**Sus scrofa CDH16, Cadherin 16**

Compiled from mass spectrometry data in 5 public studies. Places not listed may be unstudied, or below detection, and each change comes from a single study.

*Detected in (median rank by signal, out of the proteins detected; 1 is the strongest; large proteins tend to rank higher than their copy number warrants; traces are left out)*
- kidney	no. 200 of 3300 (1 study)
- glomerulus	no. 160 of 1400 (1 study)
- liver	no. 2300 of 5600 (1 study)

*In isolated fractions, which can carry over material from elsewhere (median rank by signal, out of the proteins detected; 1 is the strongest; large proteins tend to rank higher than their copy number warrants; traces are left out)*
- kidney, cytosol	no. 260 of 1600 (1 study)
- gastric parietal cells, stimulation-associated vesicles	no. 390 of 2400 (1 study)
- gastric parietal cells, tubulovesicles	no. 480 of 2400 (1 study)